== Bos taurus HADH – Hydroxyacyl-CoA dehydrogenase ==

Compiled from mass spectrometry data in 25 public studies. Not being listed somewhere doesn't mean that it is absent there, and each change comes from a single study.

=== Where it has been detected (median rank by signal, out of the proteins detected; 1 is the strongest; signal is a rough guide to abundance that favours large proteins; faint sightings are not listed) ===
* kidney | #56 of 5200 (1 study)
* rumen epithelium | #120 of 3000 (1 study)
* submandibular gland | #200 of 3100 (1 study)
* 4-6 cell embryo | #230 of 1600 (1 study)
* sperm | #240 of 1700 (3 studies, 240 to 250)
* myoblasts | #460 of 4800 (1 study)
* longissimus thoracis muscle | #200 of 600 (1 study)
* skeletal muscle | #270 of 940 (1 study)
* oocytes | #250 of 700 (2 studies, 160 to 330)
* embryo | #390 of 1700 (1 study)
* testis | #670 of 4400 (1 study)
* 8-12 cell embryo | #450 of 1600 (1 study)
* blastocyst | #570 of 2200 (2 studies, 540 to 600)
* granulosa cells | #790 of 4100 (1 study)
* arcuate nucleus | #840 of 4300 (1 study)
* anterior pituitary | #810 of 3800 (1 study)
* cumulus cells | #930 of 2100 (1 study)
* MDBK cells (Bos taurus with Caprine alphaherpesvirus 1) | #1200 of 3100 (1 study)
* MDBK cells | #1300 of 3100 (1 study)
* corpus luteum | #1000 of 1700 (1 study)
* endometrial epithelial cells | #1100 of 1700 (1 study)
* peripheral blood lymphocytes | #1200 of 1900 (1 study)

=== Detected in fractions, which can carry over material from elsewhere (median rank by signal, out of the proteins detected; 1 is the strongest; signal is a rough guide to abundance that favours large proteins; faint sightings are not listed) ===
* heart, mitochondria | #100 of 3500 (1 study)
* ovarian medulla, decellularized extracellular matrix | #560 of 2200 (1 study)

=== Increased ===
* corpus luteum of German Fleckvieh dairy cows; estrous cycle day 8-12 vs day 5-7: 2.5× (n=8)
* corpus luteum of German Fleckvieh dairy cows; pregnancy month >7 vs month 1-2: 2.6× (n=8)
* primary bovine myoblast lines derived from skeletal muscle and expanded in culture; conventional differentiation medium vs undifferentiated myoblasts in myoblast medium: 1.8× (n=2)